PON1 Paraoxonase in Gallus gallus [F1NCU9]

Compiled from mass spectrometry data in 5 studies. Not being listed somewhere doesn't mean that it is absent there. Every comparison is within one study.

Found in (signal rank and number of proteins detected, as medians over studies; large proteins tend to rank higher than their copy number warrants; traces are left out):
- liver | no. 170 of 5300 (1 study)
- breast muscle | no. 280 of 1300 (1 study)
- brain | no. 2300 of 6300 (1 study)

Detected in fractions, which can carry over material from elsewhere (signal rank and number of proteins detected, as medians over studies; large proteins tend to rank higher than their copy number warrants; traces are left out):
- pectoralis major muscle, sarcoplasmic reticulum | no. 82 of 1700 (1 study)

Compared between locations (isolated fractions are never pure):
- Gallus gallus embryo cells; migrasomes (collagen) vs cell body: 4.3-fold higher (n=3)